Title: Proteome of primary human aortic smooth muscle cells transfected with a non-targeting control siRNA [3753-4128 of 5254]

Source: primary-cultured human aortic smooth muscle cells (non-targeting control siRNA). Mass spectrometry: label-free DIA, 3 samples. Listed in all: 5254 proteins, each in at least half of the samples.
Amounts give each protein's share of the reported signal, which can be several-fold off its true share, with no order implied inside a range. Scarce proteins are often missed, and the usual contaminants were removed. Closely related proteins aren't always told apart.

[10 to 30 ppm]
gene	protein
ABCA8	ABC-type organic anion transporter ABCA8
ABCB7	Iron-sulfur clusters transporter ABCB7, mitochondrial
ACOT13	Acyl-coenzyme A thioesterase 13
ADA	Adenosine deaminase
AFG2B	ATPase family gene 2 protein homolog B
AKAP8	A-kinase anchor protein 8
ALG2	Alpha-1,3/1,6-mannosyltransferase ALG2
AMOTL1	Angiomotin-like protein 1
ANKRD52	Serine/threonine-protein phosphatase 6 regulatory ankyrin repeat subunit C
AP1M2	AP-1 complex subunit mu-2
APIP	Methylthioribulose-1-phosphate dehydratase
ARAP1	Arf-GAP with Rho-GAP domain, ANK repeat and PH domain-containing protein 1
ARHGAP10	Rho GTPase-activating protein 10
ARHGAP23	Rho GTPase-activating protein 23
ARHGAP29	Rho GTPase-activating protein 29
ARHGEF11	Rho guanine nucleotide exchange factor 11
ARID1B	AT-rich interactive domain-containing protein 1B
ARSA	Arylsulfatase A
ATG16L1	Autophagy-related protein 16-1
ATM	Serine-protein kinase ATM
ATP5MK	ATP synthase F(0) complex subunit k, mitochondrial
ATP6AP2	Renin receptor
ATP6V1G1	V-type proton ATPase subunit G 1
ATP9A	Probable phospholipid-transporting ATPase IIA
ATPAF2	ATP synthase mitochondrial F1 complex assembly factor 2
BAD	Bcl2-associated agonist of cell death
BECN1	Beclin-1
BLOC1S4	Biogenesis of lysosome-related organelles complex 1 subunit 4
BPNT2	Golgi-resident adenosine 3',5'-bisphosphate 3'-phosphatase
C3	Complement C3
C5orf22	UPF0489 protein C5orf22
C8orf82	UPF0598 protein C8orf82
CAMK2B	Calcium/calmodulin-dependent protein kinase type II subunit beta
CAMK2G	Calcium/calmodulin-dependent protein kinase type II subunit gamma
CAMKK2	Calcium/calmodulin-dependent protein kinase kinase 2
CARNMT1	Carnosine N-methyltransferase
CASK	Peripheral plasma membrane protein CASK
CASKIN2	Caskin-2
CCDC12	Coiled-coil domain-containing protein 12
CCZ1B	Vacuolar fusion protein CCZ1 homolog B
CDA	Cytidine deaminase
CDK16	Cyclin-dependent kinase 16
CDK17	Cyclin-dependent kinase 17
CDK2	Cyclin-dependent kinase 2
CDK9	Cyclin-dependent kinase 9
CEMIP2	Cell surface hyaluronidase CEMIP2
CFAP410	Cilia- and flagella-associated protein 410
CGGBP1	CGG triplet repeat-binding protein 1
CHD1	Chromodomain-helicase-DNA-binding protein 1
CHMP7	Charged multivesicular body protein 7
CHPF2	Chondroitin sulfate glucuronyltransferase
CHST14	Carbohydrate sulfotransferase 14
CIP2A	Protein CIP2A
CLN5	Bis(monoacylglycero)phosphate synthase CLN5
COMMD4	COMM domain-containing protein 4
COMMD6	COMM domain-containing protein 6
CRCP	DNA-directed RNA polymerase III subunit RPC9
CRLF3	Cytokine receptor-like factor 3
CRYZL1	Quinone oxidoreductase-like protein 1
CTDSPL2	CTD small phosphatase-like protein 2
CTIF	CBP80/20-dependent translation initiation factor
CTU2	Cytoplasmic tRNA 2-thiolation protein 2
CYB5R2	NADH-cytochrome b5 reductase 2
DAP	Death-associated protein 1
DDA1	DET1- and DDB1-associated protein 1
DDX39A	ATP-dependent RNA helicase DDX39A
DDX47	Probable ATP-dependent RNA helicase DDX47
DDX56	Probable ATP-dependent RNA helicase DDX56
DENND4C	DENN domain-containing protein 4C
DHPS	Deoxyhypusine synthase
DHX38	Pre-mRNA-splicing factor ATP-dependent RNA helicase PRP16
DHX57	Putative ATP-dependent RNA helicase DHX57
DIP2A	Disco-interacting protein 2 homolog A
DIS3L2	DIS3-like exonuclease 2
DLC1	Rho GTPase-activating protein 7
DLG5	Disks large homolog 5
DMAP1	DNA methyltransferase 1-associated protein 1
DNAJB2	DnaJ homolog subfamily B member 2
DNAJB6	DnaJ homolog subfamily B member 6
DNAJC2	DnaJ homolog subfamily C member 2
DOCK6	Dedicator of cytokinesis protein 6
DPH5	Diphthine methyl ester synthase
DPYSL4	Dihydropyrimidinase-related protein 4
EARS2	Nondiscriminating glutamyl-tRNA synthetase EARS2, mitochondrial
ECM1	Extracellular matrix protein 1
EEF2K	Eukaryotic elongation factor 2 kinase
EHD3	EH domain-containing protein 3
EI24	Etoposide-induced protein 2.4 homolog
EIF1AD	Probable RNA-binding protein EIF1AD
ELN	Elastin
EPM2AIP1	EPM2A-interacting protein 1
EXD2	Exonuclease 3'-5' domain-containing protein 2
EXOC2	Exocyst complex component 2
EXOSC6	Exosome complex component MTR3
FABP5P3	Putative fatty acid-binding protein 5-like protein 3
FAM167A	Protein FAM167A
FDFT1	Squalene synthase
FEZ2	Fasciculation and elongation protein zeta-2
FLAD1	FAD synthase
FRG1	Protein FRG1
FUT8	Alpha-(1,6)-fucosyltransferase
GALC	Galactocerebrosidase
GATA6	Transcription factor GATA-6
GCC1	GRIP and coiled-coil domain-containing protein 1
GCLC	Glutamate--cysteine ligase catalytic subunit
GGT7	Glutathione hydrolase 7
GHITM	Growth hormone-inducible transmembrane protein
GID8	Glucose-induced degradation protein 8 homolog
GLA	Alpha-galactosidase A
GNB1L	Guanine nucleotide-binding protein subunit beta-like protein 1
GOSR1	Golgi SNAP receptor complex member 1
GPNMB	Transmembrane glycoprotein NMB
GSTM2	Glutathione S-transferase Mu 2
GSTM5	Glutathione S-transferase Mu 5
GTF3C4	General transcription factor 3C polypeptide 4
GXYLT1	Glucoside xylosyltransferase 1
H1-1	Histone H1.1
HABP4	Intracellular hyaluronan-binding protein 4
HAUS6	HAUS augmin-like complex subunit 6
HDAC7	Histone deacetylase 7
HIBCH	3-hydroxyisobutyryl-CoA hydrolase, mitochondrial
HLA-C	HLA class I histocompatibility antigen, C alpha chain
HOMER3	Homer protein homolog 3
HPS6	BLOC-2 complex member HPS6
HSCB	Iron-sulfur cluster co-chaperone protein HscB
HSPA13	Heat shock 70 kDa protein 13
HSPG2	Basement membrane-specific heparan sulfate proteoglycan core protein
HTT	Huntingtin
IMPACT	Protein IMPACT
ITGA4	Integrin alpha-4
ITPRID2	Protein ITPRID2
ITPRIP	Inositol 1,4,5-trisphosphate receptor-interacting protein
JUN	Transcription factor Jun
KALRN	Kalirin
KATNA1	Katanin p60 ATPase-containing subunit A1
KHDRBS2	KH domain-containing, RNA-binding, signal transduction-associated protein 2
KHNYN	Protein KHNYN
KIAA1191	Putative monooxygenase p33MONOX
KIDINS220	Kinase D-interacting substrate of 220 kDa
KIF3A	Kinesin-like protein KIF3A
KIF7	Kinesin-like protein KIF7
KLHL4	Kelch-like protein 4
KPNA5	Importin subunit alpha-6
LACTB2	Endoribonuclease LACTB2
LAMB2	Laminin subunit beta-2
LARP1B	La-related protein 1B
LENG9	Leukocyte receptor cluster member 9
LGI1	Leucine-rich glioma-inactivated protein 1
LRSAM1	E3 ubiquitin-protein ligase LRSAM1
LSG1	Large subunit GTPase 1 homolog
LUC7L2	Putative RNA-binding protein Luc7-like 2
LYSMD1	LysM and putative peptidoglycan-binding domain-containing protein 1
MAK16	Protein MAK16 homolog
MAN2A1	Alpha-mannosidase 2
MAN2B2	Epididymis-specific alpha-mannosidase
MAP1A	Microtubule-associated protein 1A
MAP1LC3B	Microtubule-associated protein 1 light chain 3 beta
MAP2K3	Dual specificity mitogen-activated protein kinase kinase 3
MAP4K5	Mitogen-activated protein kinase kinase kinase kinase 5
MAPK9	Mitogen-activated protein kinase 9
MED1	Mediator of RNA polymerase II transcription subunit 1
MED15	Mediator of RNA polymerase II transcription subunit 15
MED20	Mediator of RNA polymerase II transcription subunit 20
MEIS1	Homeobox protein Meis1
METTL13	eEF1A lysine and N-terminal methyltransferase
MFSD10	Major facilitator superfamily domain-containing protein 10
MICALL1	MICAL-like protein 1
MICALL2	MICAL-like protein 2
MINDY3	Ubiquitin carboxyl-terminal hydrolase MINDY-3
MLF2	Myeloid leukemia factor 2
MMAA	Methylmalonic aciduria type A protein, mitochondrial
MOCS2	Molybdopterin synthase catalytic subunit
MPDU1	Mannose-P-dolichol utilization defect 1 protein
MRM3	rRNA methyltransferase 3, mitochondrial
MRPS26	Small ribosomal subunit protein mS26
MRPS33	Small ribosomal subunit protein mS33
MSRB3	Methionine-R-sulfoxide reductase B3
MSTO1	Protein misato homolog 1
MT-ND5	NADH-ubiquinone oxidoreductase chain 5
MTA3	Metastasis-associated protein MTA3
MTMR1	Phosphatidylinositol-3-phosphate phosphatase MTMR1
MTMR9	Myotubularin-related protein 9
MTRES1	Mitochondrial transcription rescue factor 1
MYO5C	Unconventional myosin-Vc
MYPN	Myopalladin
NAA35	N-alpha-acetyltransferase 35, NatC auxiliary subunit
NACAD	NAC-alpha domain-containing protein 1
NAXE	NAD(P)H-hydrate epimerase
NCAPD2	Condensin complex subunit 1
NCKIPSD	NCK-interacting protein with SH3 domain
NCOR1	Nuclear receptor corepressor 1
NDUFV3	NADH dehydrogenase [ubiquinone] flavoprotein 3, mitochondrial
NECTIN3	Nectin-3
NELFE	Negative elongation factor E
NEU1	Sialidase-1
NFIC	Nuclear factor 1 C-type
NIBAN1	Protein Niban 1
NID2	Nidogen-2
NISCH	Nischarin
NME3	Nucleoside diphosphate kinase 3
NMT2	Glycylpeptide N-tetradecanoyltransferase 2
NOL10	Nucleolar protein 10
NOL3	Nucleolar protein 3
NOL6	Nucleolar protein 6
NQO1	NAD(P)H dehydrogenase [quinone] 1
NR2F2	COUP transcription factor 2
NRM	Nurim
NTPCR	Cancer-related nucleoside-triphosphatase
NUP58	Nucleoporin p58/p45
NVL	Nuclear valosin-containing protein-like
OARD1	ADP-ribose glycohydrolase OARD1
ORC5	Origin recognition complex subunit 5
OSTM1	Osteopetrosis-associated transmembrane protein 1
OXR1	Oxidation resistance protein 1
PANK4	4'-phosphopantetheine phosphatase
PCCA	Propionyl-CoA carboxylase alpha chain, mitochondrial
PCYOX1L	Prenylcysteine oxidase 1-like
PDLIM3	PDZ and LIM domain protein 3
PDRG1	p53 and DNA damage-regulated protein 1
PEF1	Peflin
PHAF1	Phagosome assembly factor 1
PIEZO1	Piezo-type mechanosensitive ion channel component 1
PIK3R2	Phosphatidylinositol 3-kinase regulatory subunit beta
PIK3R4	Phosphoinositide 3-kinase regulatory subunit 4
PIP5K1C	Phosphatidylinositol 4-phosphate 5-kinase type-1 gamma
PIR	Pirin
PLEKHM2	Pleckstrin homology domain-containing family M member 2
PNKP	Bifunctional polynucleotide phosphatase/kinase
POGZ	Pogo transposable element with ZNF domain
POLR1C	DNA-directed RNA polymerases I and III subunit RPAC1
POLR1F	DNA-directed RNA polymerase I subunit RPA43
POLR2A	DNA-directed RNA polymerase II subunit RPB1
POLR2J	DNA-directed RNA polymerase II subunit RPB11-a
POLR2J3	DNA-directed RNA polymerase II subunit RPB11-b2
POLR3A	DNA-directed RNA polymerase III subunit RPC1
POMP	Proteasome maturation protein
PPIL2	RING-type E3 ubiquitin-protein ligase PPIL2
PPP2R2D	Serine/threonine-protein phosphatase 2A 55 kDa regulatory subunit B delta isoform
PPP4R2	Serine/threonine-protein phosphatase 4 regulatory subunit 2
PPT2	Lysosomal thioesterase PPT2
PPWD1	Peptidylprolyl isomerase domain and WD repeat-containing protein 1
PRKAR2B	cAMP-dependent protein kinase type II-beta regulatory subunit
PRRC2B	Protein PRRC2B
PSMB3	Proteasome subunit beta type-3
PTGS2	Prostaglandin G/H synthase 2
PTRH1	Peptidyl-tRNA hydrolase
PYM1	Partner of Y14 and mago
RAB11FIP5	Rab11 family-interacting protein 5
RAB13	Ras-related protein Rab-13
RAB22A	Ras-related protein Rab-22A
RABEP1	Rab GTPase-binding effector protein 1
RABGAP1	Rab GTPase-activating protein 1
RANBP9	Ran-binding protein 9
RAPGEF2	Rap guanine nucleotide exchange factor 2
RBBP6	E3 ubiquitin-protein ligase RBBP6
RBM12B	RNA-binding protein 12B
RBM15B	Putative RNA-binding protein 15B
RDH11	Retinol dehydrogenase 11
REEP3	Receptor expression-enhancing protein 3
RFC1	Replication factor C subunit 1
RFX5	DNA-binding protein RFX5
RHBDF1	Inactive rhomboid protein 1
RILPL1	RILP-like protein 1
RINT1	RAD50-interacting protein 1
RIOK2	Serine/threonine-protein kinase RIO2
RIPK2	Receptor-interacting serine/threonine-protein kinase 2
RLIG1	RNA ligase 1
RMC1	Regulator of MON1-CCZ1 complex
RNF14	E3 ubiquitin-protein ligase RNF14
RPAP1	RNA polymerase II-associated protein 1
RPL36A	Large ribosomal subunit protein eL42
RPRD1A	Regulation of nuclear pre-mRNA domain-containing protein 1A
RPS6KA1	Ribosomal protein S6 kinase alpha-1
RPS6KA2	Ribosomal protein S6 kinase alpha-2
RRM2	Ribonucleoside-diphosphate reductase subunit M2
RTL8C	Retrotransposon Gag-like protein 8C
SBF2	Myotubularin-related protein 13
SCAF1	Splicing factor, arginine/serine-rich 19
SCAF11	Protein SCAF11
SCAF8	SR-related and CTD-associated factor 8
SCLY	Selenocysteine lyase
SCOC	Short coiled-coil protein
SCPEP1	Retinoid-inducible serine carboxypeptidase
SDHC	Succinate dehydrogenase cytochrome b560 subunit, mitochondrial
SEC14L3	SEC14-like protein 3
SEL1L	Protein sel-1 homolog 1
SESTD1	SEC14 domain and spectrin repeat-containing protein 1
SF3B4	Splicing factor 3B subunit 4
SH3RF1	E3 ubiquitin-protein ligase SH3RF1
SHANK2	SH3 and multiple ankyrin repeat domains protein 2
SHC3	SHC-transforming protein 3
SHFL	Shiftless antiviral inhibitor of ribosomal frameshifting protein
SIN3A	Paired amphipathic helix protein Sin3a
SIPA1	Signal-induced proliferation-associated protein 1
SLC30A7	Zinc transporter 7
SLC33A1	Acetyl-coenzyme A transporter 1
SLC35E1	Solute carrier family 35 member E1
SLC4A1AP	Kanadaptin
SLC7A1	High affinity cationic amino acid transporter 1
SLMAP	Sarcolemmal membrane-associated protein
SMAD4	Mothers against decapentaplegic homolog 4
SMARCA2	SWI/SNF-related matrix-associated actin-dependent regulator of chromatin subfamily A member 2
SMARCA4	SWI/SNF-related matrix-associated actin-dependent regulator of chromatin subfamily A member 4
SMARCB1	SWI/SNF-related matrix-associated actin-dependent regulator of chromatin subfamily B member 1
SMARCD2	SWI/SNF-related matrix-associated actin-dependent regulator of chromatin subfamily D member 2
SMYD5	Protein-lysine N-trimethyltransferase SMYD5
SNIP1	Smad nuclear-interacting protein 1
SNRPB2	U2 small nuclear ribonucleoprotein B''
SNX15	Sorting nexin-15
SOAT1	Sterol O-acyltransferase 1
SORD	Sorbitol dehydrogenase
SOS1	Son of sevenless homolog 1
SPATS2	Spermatogenesis-associated serine-rich protein 2
SPTLC2	Serine palmitoyltransferase 2
STAG1	Cohesin subunit SA-1
STK38	Serine/threonine-protein kinase 38
SYNJ2	Synaptojanin-2
SYNJ2BP	Synaptojanin-2-binding protein
TAF6	Transcription initiation factor TFIID subunit 6
TAF9B	Transcription initiation factor TFIID subunit 9B
TASOR2	Protein TASOR 2
TATDN1	Deoxyribonuclease TATDN1
TBC1D10B	TBC1 domain family member 10B
TBCK	TBC domain-containing protein kinase-like protein
TCEAL1	Transcription elongation factor A protein-like 1
TFIP11	Tuftelin-interacting protein 11
TGFBR2	TGF-beta receptor type-2
THAP11	THAP domain-containing protein 11
THOC2	THO complex subunit 2
TIMM29	Mitochondrial import inner membrane translocase subunit Tim29
TMEM106B	Transmembrane protein 106B
TMEM131	Transmembrane protein 131
TNPO3	Transportin-3
TNRC6B	Trinucleotide repeat-containing gene 6B protein
TOLLIP	Toll-interacting protein
TOR1AIP2	Torsin-1A-interacting protein 2
TPRKB	EKC/KEOPS complex subunit TPRKB
TRAM1	Translocating chain-associated membrane protein 1
TRIM5	Tripartite motif-containing protein 5
TRMT112	Multifunctional methyltransferase subunit TRM112-like protein
TRMT5	tRNA (guanine(37)-N(1))-methyltransferase
TRMT6	tRNA (adenine(58)-N(1))-methyltransferase non-catalytic subunit TRM6
TRNT1	CCA tRNA nucleotidyltransferase 1, mitochondrial
TRPM4	Transient receptor potential cation channel subfamily M member 4
TSC22D2	TSC22 domain family protein 2
TTC13	Tetratricopeptide repeat protein 13
TTI2	TELO2-interacting protein 2
TUT7	Terminal uridylyltransferase 7
TXNIP	Thioredoxin-interacting protein
TYMS	Thymidylate synthase
UBE4A	Ubiquitin conjugation factor E4 A
UBQLN4	Ubiquilin-4
UGGT2	UDP-glucose:glycoprotein glucosyltransferase 2
URB1	Nucleolar pre-ribosomal-associated protein 1
USP24	Ubiquitin carboxyl-terminal hydrolase 24
VIPAS39	Spermatogenesis-defective protein 39 homolog
VMA12	Vacuolar ATPase assembly protein VMA12
VMA22	Vacuolar ATPase assembly protein VMA22
VPS26B	Vacuolar protein sorting-associated protein 26B
VPS33A	Vacuolar protein sorting-associated protein 33A
VPS33B	Vacuolar protein sorting-associated protein 33B
VRK2	Serine/threonine-protein kinase VRK2
WASF3	Actin-binding protein WASF3
WDFY1	WD repeat and FYVE domain-containing protein 1
WDR37	WD repeat-containing protein 37
WDR48	WD repeat-containing protein 48
WDR81	WD repeat-containing protein 81
WWTR1	WW domain-containing transcription regulator protein 1
YEATS4	YEATS domain-containing protein 4
YES1	Tyrosine-protein kinase Yes
ZFPL1	Zinc finger protein-like 1
ZFYVE16	Zinc finger FYVE domain-containing protein 16
ZHX3	Zinc fingers and homeoboxes protein 3
ZNF346	Zinc finger protein 346
ZNF512	Zinc finger protein 512
ZNF595	Zinc finger protein 595